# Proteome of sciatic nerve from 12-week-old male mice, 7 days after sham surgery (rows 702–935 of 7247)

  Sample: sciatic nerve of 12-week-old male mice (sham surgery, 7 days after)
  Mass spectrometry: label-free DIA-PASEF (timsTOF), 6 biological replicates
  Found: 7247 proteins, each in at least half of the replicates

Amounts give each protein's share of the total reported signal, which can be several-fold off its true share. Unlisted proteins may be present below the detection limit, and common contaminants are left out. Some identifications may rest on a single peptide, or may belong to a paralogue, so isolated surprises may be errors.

| Rank | Gene | Protein name | Amount (%) | Found in |
| --- | --- | --- | --- | --- |
| 702 | Mfap5 | Microfibrillar-associated protein 5 | 0.025 | 6/6 |
| 703 | Hsd17b10 | 3-hydroxyacyl-CoA dehydrogenase type-2 | 0.025 | 6/6 |
| 704 | Mapt | Microtubule-associated protein tau | 0.024 | 6/6 |
| 705 | Cd44 | CD44 antigen | 0.024 | 6/6 |
| 706 | Aars1 | Alanine--tRNA ligase, cytoplasmic | 0.024 | 6/6 |
| 707 | Snca/Sncb | Alpha-synuclein | 0.024 | 6/6 |
| 708 | Gatd3 | Glutamine amidotransferase-like class 1 domain-containing protein 3, mitochondrial | 0.024 | 6/6 |
| 709 | Ssr1 | Translocon-associated protein subunit alpha | 0.024 | 6/6 |
| 710 | Col4a1 | Collagen alpha-1(IV) chain | 0.024 | 6/6 |
| 711 | Add3 | Gamma-adducin | 0.024 | 6/6 |
| 712 | Aldh6a1 | Methylmalonate-semialdehyde/malonate-semialdehyde dehydrogenase [acylating], mitochondrial | 0.024 | 6/6 |
| 713 | Acadm | Medium-chain specific acyl-CoA dehydrogenase, mitochondrial | 0.024 | 6/6 |
| 714 | Samhd1 | Deoxynucleoside triphosphate triphosphohydrolase SAMHD1 | 0.024 | 6/6 |
| 715 | Pgam2 | Phosphoglycerate mutase 2 | 0.024 | 6/6 |
| 716 | Hexb | Beta-hexosaminidase subunit beta | 0.024 | 6/6 |
| 717 | Srsf2 | Serine/arginine-rich splicing factor 2 | 0.024 | 6/6 |
| 718 | Tmed9 | Transmembrane emp24 domain-containing protein 9 | 0.024 | 6/6 |
| 719 | Ndufs1 | NADH-ubiquinone oxidoreductase 75 kDa subunit, mitochondrial | 0.024 | 6/6 |
| 720 | Psma6 | Proteasome subunit alpha type-6 | 0.024 | 6/6 |
| 721 | Pfkm | ATP-dependent 6-phosphofructokinase, muscle type | 0.024 | 6/6 |
| 722 | Nes | Nestin | 0.024 | 6/6 |
| 723 | Sgcd | Delta-sarcoglycan | 0.024 | 6/6 |
| 724 | Hnrnpc | Heterogeneous nuclear ribonucleoproteins C1/C2 | 0.024 | 6/6 |
| 725 | Rpl10/Rpl10l | Large ribosomal subunit protein uL16 | 0.024 | 6/6 |
| 726 | Ap2m1 | AP-2 complex subunit mu | 0.023 | 6/6 |
| 727 | Tnnc2 | Troponin C, skeletal muscle | 0.023 | 6/6 |
| 728 | Eprs1 | Bifunctional glutamate/proline--tRNA ligase | 0.023 | 6/6 |
| 729 | Tmx3 | Protein disulfide-isomerase TMX3 | 0.023 | 6/6 |
| 730 | Cnn3 | Calponin-3 | 0.023 | 6/6 |
| 731 | Tars1 | Threonine--tRNA ligase 1, cytoplasmic | 0.023 | 6/6 |
| 732 | Kif5a/Kif5b/Kif5c | Kinesin heavy chain isoform 5A | 0.023 | 6/6 |
| 733 | Nap1l4 | Nucleosome assembly protein 1-like 4 | 0.023 | 6/6 |
| 734 | Anp32b | Acidic leucine-rich nuclear phosphoprotein 32 family member B | 0.023 | 6/6 |
| 735 | Vps35 | Vacuolar protein sorting-associated protein 35 | 0.023 | 6/6 |
| 736 | Psmb1 | Proteasome subunit beta type-1 | 0.023 | 6/6 |
| 737 | Niban2 | Protein Niban 2 | 0.023 | 6/6 |
| 738 | Acat2 | Acetyl-CoA acetyltransferase, cytosolic | 0.023 | 6/6 |
| 739 | Cct3 | T-complex protein 1 subunit gamma | 0.023 | 6/6 |
| 740 | Vcan | Versican core protein | 0.023 | 6/6 |
| 741 | Prkcb | Protein kinase C beta type | 0.023 | 6/6 |
| 742 | Atp2b1/Atp2b4 | Plasma membrane calcium-transporting ATPase 1 | 0.023 | 6/6 |
| 743 | Fgf1 | Fibroblast growth factor 1 | 0.023 | 6/6 |
| 744 | Pls3 | Plastin-3 | 0.023 | 6/6 |
| 745 | Tmpo |  | 0.023 | 6/6 |
| 746 | Rpl37a | Large ribosomal subunit protein eL43 | 0.023 | 6/6 |
| 747 | Ganab | Neutral alpha-glucosidase AB | 0.023 | 6/6 |
| 748 | Atp6v1e1 | V-type proton ATPase subunit E 1 | 0.023 | 6/6 |
| 749 | Arpc3 | Actin-related protein 2/3 complex subunit 3 | 0.023 | 6/6 |
| 750 | Rufy1/Rufy2/Rufy3 | RUN and FYVE domain-containing protein 1 | 0.023 | 6/6 |
| 751 | Dusp15 | Dual specificity protein phosphatase 15 | 0.023 | 6/6 |
| 752 | Rap1b | Ras-related protein Rap-1b | 0.023 | 6/6 |
| 753 | Uqcrfs1 | Cytochrome b-c1 complex subunit Rieske, mitochondrial | 0.023 | 6/6 |
| 754 | Fetub | Fetuin-B | 0.023 | 6/6 |
| 755 | Ahcyl1/Ahcyl2 | S-adenosylhomocysteine hydrolase-like protein 1 | 0.023 | 6/6 |
| 756 | Myh8 | Myosin-8 | 0.023 | 6/6 |
| 757 | Cfh | Complement factor H | 0.023 | 6/6 |
| 758 | Itih1 | Inter-alpha-trypsin inhibitor heavy chain H1 | 0.023 | 6/6 |
| 759 | Hp1bp3 | Heterochromatin protein 1-binding protein 3 | 0.023 | 6/6 |
| 760 | Rcn1 | Reticulocalbin-1 | 0.022 | 6/6 |
| 761 | Adam10 | Disintegrin and metalloproteinase domain-containing protein 10 | 0.022 | 6/6 |
| 762 | Sorbs1 | Sorbin and SH3 domain-containing protein 1 | 0.022 | 6/6 |
| 763 | Capza2 | F-actin-capping protein subunit alpha-2 | 0.022 | 6/6 |
| 764 | Psma4 | Proteasome subunit alpha type-4 | 0.022 | 6/6 |
| 765 | Ugdh | UDP-glucose 6-dehydrogenase | 0.022 | 6/6 |
| 766 | Skp1 | S-phase kinase-associated protein 1 | 0.022 | 6/6 |
| 767 | Dennd4b | DENN domain-containing protein 4B | 0.022 | 5/6 |
| 768 | G6pdx | Glucose-6-phosphate 1-dehydrogenase X | 0.022 | 6/6 |
| 769 | Impa1 | Inositol monophosphatase 1 | 0.022 | 6/6 |
| 770 | Ppp1ca/Ppp1cb/Ppp1cc | Serine/threonine-protein phosphatase PP1-alpha catalytic subunit | 0.022 | 6/6 |
| 771 | Dbn1 | Drebrin | 0.022 | 6/6 |
| 772 | Pxn | Paxillin | 0.022 | 6/6 |
| 773 | Anpep | Aminopeptidase N | 0.022 | 6/6 |
| 774 | Cct2 | T-complex protein 1 subunit beta | 0.022 | 6/6 |
| 775 | Prune1 | Exopolyphosphatase PRUNE1 | 0.022 | 6/6 |
| 776 | Gstm5 | Glutathione S-transferase Mu 5 | 0.022 | 6/6 |
| 777 | Art3 | Ecto-ADP-ribosyltransferase 3 | 0.022 | 6/6 |
| 778 | Cma1 | Chymase | 0.022 | 6/6 |
| 779 | Sirt2 | NAD-dependent protein deacetylase sirtuin-2 | 0.022 | 6/6 |
| 780 | Oat | Ornithine aminotransferase, mitochondrial | 0.022 | 6/6 |
| 781 | Psmb7 | Proteasome subunit beta type-7 | 0.022 | 6/6 |
| 782 | H2-D1 |  | 0.022 | 6/6 |
| 783 | Dusp3 | Dual specificity protein phosphatase 3 | 0.022 | 6/6 |
| 784 | Fbxo2 | F-box only protein 2 | 0.022 | 6/6 |
| 785 | Ugp2 | UTP--glucose-1-phosphate uridylyltransferase | 0.022 | 6/6 |
| 786 | Cnn2/Cnn3 | Calponin-2 | 0.022 | 6/6 |
| 787 | Serping1 | Plasma protease C1 inhibitor | 0.022 | 6/6 |
| 788 | Islr | Immunoglobulin superfamily containing leucine-rich repeat protein | 0.022 | 6/6 |
| 789 | Dars1 | Aspartate--tRNA ligase, cytoplasmic | 0.021 | 6/6 |
| 790 | Rpl30 | Large ribosomal subunit protein eL30 | 0.021 | 6/6 |
| 791 | Ppp2ca/Ppp2cb | Serine/threonine-protein phosphatase 2A catalytic subunit alpha isoform | 0.021 | 6/6 |
| 792 | Cbr1 | Carbonyl reductase [NADPH] 1 | 0.021 | 6/6 |
| 793 | Atp2a2 | Sarcoplasmic/endoplasmic reticulum calcium ATPase 2 | 0.021 | 6/6 |
| 794 | Hsph1 | Heat shock protein 105 kDa | 0.021 | 6/6 |
| 795 | Hars1/Hars2 | Histidine--tRNA ligase, cytoplasmic | 0.021 | 6/6 |
| 796 | Sdha | Succinate dehydrogenase [ubiquinone] flavoprotein subunit, mitochondrial | 0.021 | 6/6 |
| 797 | Rps26 | Small ribosomal subunit protein eS26 | 0.021 | 6/6 |
| 798 | Hpcal1 | Hippocalcin-like protein 1 | 0.021 | 6/6 |
| 799 | Vdac3 | Non-selective voltage-gated ion channel VDAC3 | 0.021 | 6/6 |
| 800 | Qdpr | Dihydropteridine reductase | 0.021 | 6/6 |
| 801 | Eef1a2 | Elongation factor 1-alpha 2 | 0.021 | 6/6 |
| 802 | Col12a1 | Collagen alpha-1(XII) chain | 0.021 | 6/6 |
| 803 | Cox5b | Cytochrome c oxidase subunit 5B, mitochondrial | 0.021 | 6/6 |
| 804 | Psmd2 | 26S proteasome non-ATPase regulatory subunit 2 | 0.021 | 6/6 |
| 805 | Clic4 | Chloride intracellular channel protein 4 | 0.021 | 6/6 |
| 806 | Pc | Pyruvate carboxylase, mitochondrial | 0.021 | 6/6 |
| 807 | Nup93 | Nuclear pore complex protein Nup93 | 0.021 | 6/6 |
| 808 | Itih3 | Inter-alpha-trypsin inhibitor heavy chain H3 | 0.021 | 6/6 |
| 809 | Dlst | Dihydrolipoyllysine-residue succinyltransferase component of 2-oxoglutarate dehydrogenase complex, mitochondrial | 0.021 | 6/6 |
| 810 | Rpl13a | Large ribosomal subunit protein uL13 | 0.021 | 6/6 |
| 811 | Flnc | Filamin-C | 0.021 | 6/6 |
| 812 | Maoa | Amine oxidase [flavin-containing] A | 0.021 | 6/6 |
| 813 | Efhd1/Efhd2 | EF-hand domain-containing protein D1 | 0.021 | 6/6 |
| 814 | Syncrip | Heterogeneous nuclear ribonucleoprotein Q | 0.021 | 6/6 |
| 815 | Atp5if1 | ATPase inhibitor, mitochondrial | 0.021 | 6/6 |
| 816 | A2m/Pzp | Alpha-2-macroglobulin-P | 0.021 | 6/6 |
| 817 | Coro1b | Coronin-1B | 0.021 | 6/6 |
| 818 | Ap2a1/Ap2a2 | AP-2 complex subunit alpha-1 | 0.021 | 6/6 |
| 819 | Wars1 | Tryptophan--tRNA ligase, cytoplasmic | 0.021 | 6/6 |
| 820 | Parva | Alpha-parvin | 0.021 | 6/6 |
| 821 | Epdr1 | Mammalian ependymin-related protein 1 | 0.021 | 6/6 |
| 822 | Basp1 | Brain acid soluble protein 1 | 0.021 | 6/6 |
| 823 | Cend1 | Cell cycle exit and neuronal differentiation protein 1 | 0.02 | 6/6 |
| 824 | Klc1 | Kinesin light chain 1 | 0.02 | 6/6 |
| 825 | Acaca | Acetyl-CoA carboxylase 1 | 0.02 | 6/6 |
| 826 | Cox5a | Cytochrome c oxidase subunit 5A, mitochondrial | 0.02 | 6/6 |
| 827 | Faim | Fas apoptotic inhibitory molecule 1 | 0.02 | 6/6 |
| 828 | Snrpd2 | Small nuclear ribonucleoprotein Sm D2 | 0.02 | 6/6 |
| 829 | Naca |  | 0.02 | 6/6 |
| 830 | Ndufa13 | NADH dehydrogenase [ubiquinone] 1 alpha subcomplex subunit 13 | 0.02 | 6/6 |
| 831 | Rps27 | Small ribosomal subunit protein eS27 | 0.02 | 6/6 |
| 832 | Myl3 | Myosin light chain 3 | 0.02 | 3/6 |
| 833 | Arhgdib | Rho GDP-dissociation inhibitor 2 | 0.02 | 6/6 |
| 834 | Nptn | Neuroplastin | 0.02 | 6/6 |
| 835 | Mtmr1 | Phosphatidylinositol-3-phosphate phosphatase MTMR1 | 0.02 | 6/6 |
| 836 | Srsf4/Srsf5/Srsf6 | Serine/arginine-rich splicing factor 4 | 0.02 | 6/6 |
| 837 | Arcn1 | Coatomer subunit delta | 0.02 | 6/6 |
| 838 | Safb | Scaffold attachment factor B1 | 0.02 | 6/6 |
| 839 | Acp1 | Low molecular weight phosphotyrosine protein phosphatase | 0.02 | 6/6 |
| 840 | Lamp2 | Lysosome-associated membrane glycoprotein 2 | 0.02 | 6/6 |
| 841 | Flot2 | Flotillin-2 | 0.02 | 6/6 |
| 842 | Cand1 | Cullin-associated NEDD8-dissociated protein 1 | 0.02 | 6/6 |
| 843 | Gsto1 | Glutathione S-transferase omega-1 | 0.02 | 6/6 |
| 844 | Rpl21 | Large ribosomal subunit protein eL21 | 0.02 | 6/6 |
| 845 | Copa | Coatomer subunit alpha | 0.02 | 6/6 |
| 846 | Atp5mf | ATP synthase F(0) complex subunit f, mitochondrial | 0.02 | 6/6 |
| 847 | Cops2 | COP9 signalosome complex subunit 2 | 0.02 | 6/6 |
| 848 | Pgrmc2 | Membrane-associated progesterone receptor component 2 | 0.02 | 6/6 |
| 849 | Mlec | Malectin | 0.02 | 6/6 |
| 850 | Ptpn6 | Tyrosine-protein phosphatase non-receptor type 6 | 0.02 | 6/6 |
| 851 | Tnnt3 | Troponin T, fast skeletal muscle | 0.02 | 6/6 |
| 852 | Snx3 | Sorting nexin-3 | 0.02 | 6/6 |
| 853 | Ctnnd1 | Catenin delta-1 | 0.02 | 6/6 |
| 854 | Hdgf | Hepatoma-derived growth factor | 0.02 | 6/6 |
| 855 | Ppp3r1 | Calcineurin subunit B type 1 | 0.02 | 6/6 |
| 856 | Dnpep | Aspartyl aminopeptidase | 0.02 | 6/6 |
| 857 | Dhx9 | ATP-dependent RNA helicase A | 0.02 | 6/6 |
| 858 | Psme2 | Proteasome activator complex subunit 2 | 0.02 | 6/6 |
| 859 | Afm | Afamin | 0.019 | 6/6 |
| 860 | Bpnt1 | 3'(2'),5'-bisphosphate nucleotidase 1 | 0.019 | 6/6 |
| 861 | Rpl29 | Large ribosomal subunit protein eL29 | 0.019 | 6/6 |
| 862 | Rps10 | Small ribosomal subunit protein eS10 | 0.019 | 6/6 |
| 863 | Ppp3ca/Ppp3cb | Protein phosphatase 3 catalytic subunit alpha | 0.019 | 6/6 |
| 864 | Eif2s1 | Eukaryotic translation initiation factor 2 subunit 1 | 0.019 | 6/6 |
| 865 | Pdlim1 | PDZ and LIM domain protein 1 | 0.019 | 6/6 |
| 866 | Sec61b | Protein transport protein Sec61 subunit beta | 0.019 | 6/6 |
| 867 | Atp6v0c | V-type proton ATPase 16 kDa proteolipid subunit c | 0.019 | 6/6 |
| 868 | Clta | Clathrin light chain A | 0.019 | 6/6 |
| 869 | Dbnl | Drebrin-like protein | 0.019 | 6/6 |
| 870 | Psmd11 | 26S proteasome non-ATPase regulatory subunit 11 | 0.019 | 6/6 |
| 871 | Txnl1 | Thioredoxin-like protein 1 | 0.019 | 6/6 |
| 872 | Efhd2 | EF-hand domain-containing protein D2 | 0.019 | 6/6 |
| 873 | Cast | Calpastatin | 0.019 | 6/6 |
| 874 | Rab18 | Ras-related protein Rab-18 | 0.019 | 6/6 |
| 875 | Prkca | Protein kinase C alpha type | 0.019 | 6/6 |
| 876 | Rps24 | Small ribosomal subunit protein eS24 | 0.019 | 6/6 |
| 877 | Capn1 | Calpain-1 catalytic subunit | 0.019 | 6/6 |
| 878 | Esyt1 | Extended synaptotagmin-1 | 0.019 | 6/6 |
| 879 | Cyc1 | Cytochrome c1, heme protein, mitochondrial | 0.019 | 6/6 |
| 880 | Me1 | NADP-dependent malic enzyme | 0.019 | 6/6 |
| 881 | Phpt1 | 14 kDa phosphohistidine phosphatase | 0.019 | 6/6 |
| 882 | Rhog | Rho-related GTP-binding protein RhoG | 0.019 | 6/6 |
| 883 | Slc25a12 | Electrogenic aspartate/glutamate antiporter SLC25A12, mitochondrial | 0.019 | 6/6 |
| 884 | Pdcd6ip | Programmed cell death 6-interacting protein | 0.019 | 6/6 |
| 885 | Pabpc1 | Polyadenylate-binding protein 1 | 0.019 | 6/6 |
| 886 | Sucla2 | Succinate--CoA ligase [ADP-forming] subunit beta, mitochondrial | 0.019 | 6/6 |
| 887 | Ahsa1 | Activator of 90 kDa heat shock protein ATPase homolog 1 | 0.019 | 6/6 |
| 888 | Rab6a/Rab6b | Ras-related protein Rab-6A | 0.019 | 6/6 |
| 889 | Rbmx/Rbmxl1 | RNA-binding motif protein, X chromosome | 0.019 | 6/6 |
| 890 | Rab8b | Ras-related protein Rab-8B | 0.019 | 6/6 |
| 891 | Ap2b1 | AP-2 complex subunit beta | 0.019 | 6/6 |
| 892 | Sord | Sorbitol dehydrogenase | 0.019 | 6/6 |
| 893 | Sec22b | Vesicle-trafficking protein SEC22b | 0.019 | 6/6 |
| 894 | Comt | Catechol O-methyltransferase | 0.019 | 6/6 |
| 895 | Anxa11 | Annexin A11 | 0.019 | 6/6 |
| 896 | Cct7 | T-complex protein 1 subunit eta | 0.019 | 6/6 |
| 897 | Mapk10/Mapk8/Mapk9 | Mitogen-activated protein kinase 10 | 0.019 | 6/6 |
| 898 | Napg | Gamma-soluble NSF attachment protein | 0.019 | 6/6 |
| 899 | Ndufb3 | NADH dehydrogenase [ubiquinone] 1 beta subcomplex subunit 3 | 0.019 | 6/6 |
| 900 | Aprt | Adenine phosphoribosyltransferase | 0.019 | 6/6 |
| 901 | Pgp | Glycerol-3-phosphate phosphatase | 0.018 | 6/6 |
| 902 | Aspa | Aspartoacylase | 0.018 | 6/6 |
| 903 | Rps21 | Small ribosomal subunit protein eS21 | 0.018 | 6/6 |
| 904 | Fbln2 | Fibulin-2 | 0.018 | 6/6 |
| 905 | Zyx | Zyxin | 0.018 | 6/6 |
| 906 | Kars1 | Lysine--tRNA ligase | 0.018 | 6/6 |
| 907 | Psmb5 | Proteasome subunit beta type-5 | 0.018 | 6/6 |
| 908 | Rtn1 | Reticulon-1 | 0.018 | 6/6 |
| 909 | Snx2 | Sorting nexin-2 | 0.018 | 6/6 |
| 910 | Rpl24 | Large ribosomal subunit protein eL24 | 0.018 | 6/6 |
| 911 | Erp29 | Endoplasmic reticulum resident protein 29 | 0.018 | 6/6 |
| 912 | Chmp4b | Charged multivesicular body protein 4b | 0.018 | 6/6 |
| 913 | Trim28 | Transcription intermediary factor 1-beta | 0.018 | 6/6 |
| 914 | Spr | Sepiapterin reductase | 0.018 | 6/6 |
| 915 | Alyref/Alyref2 | THO complex subunit 4 | 0.018 | 6/6 |
| 916 | Avil | Advillin | 0.018 | 6/6 |
| 917 | Rpl18 | Large ribosomal subunit protein eL18 | 0.018 | 6/6 |
| 918 | Eloc | Elongin-C | 0.018 | 6/6 |
| 919 | Ddost | Dolichyl-diphosphooligosaccharide--protein glycosyltransferase 48 kDa subunit | 0.018 | 6/6 |
| 920 | Cfb | Complement factor B | 0.018 | 6/6 |
| 921 | Gstm2/Gstm4/Gstm7 | Glutathione S-transferase Mu 2 | 0.018 | 6/6 |
| 922 | Arl3 | ADP-ribosylation factor-like protein 3 | 0.018 | 6/6 |
| 923 | Col28a1 | Collagen alpha-1(XXVIII) chain | 0.018 | 6/6 |
| 924 | Ckap5 | Cytoskeleton-associated protein 5 | 0.018 | 6/6 |
| 925 | Sbf2 | Myotubularin-related protein 13 | 0.018 | 6/6 |
| 926 | Ap2a2 | AP-2 complex subunit alpha-2 | 0.018 | 6/6 |
| 927 | Cnpy2 | Protein canopy homolog 2 | 0.018 | 6/6 |
| 928 | Atp5pf | ATP synthase peripheral stalk subunit F6, mitochondrial | 0.018 | 6/6 |
| 929 | Psmb2 | Proteasome subunit beta type-2 | 0.018 | 6/6 |
| 930 | Nono/Sfpq | Non-POU domain-containing octamer-binding protein | 0.018 | 6/6 |
| 931 | Mapre1 | Microtubule-associated protein RP/EB family member 1 | 0.018 | 6/6 |
| 932 | Pals2 | Protein PALS2 | 0.018 | 6/6 |
| 933 | Comp/Thbs4 | Cartilage oligomeric matrix protein | 0.018 | 6/6 |
| 934 | Pgrmc1 | Membrane-associated progesterone receptor component 1 | 0.018 | 6/6 |
| 935 | Hsd17b11 | Estradiol 17-beta-dehydrogenase 11 | 0.018 | 6/6 |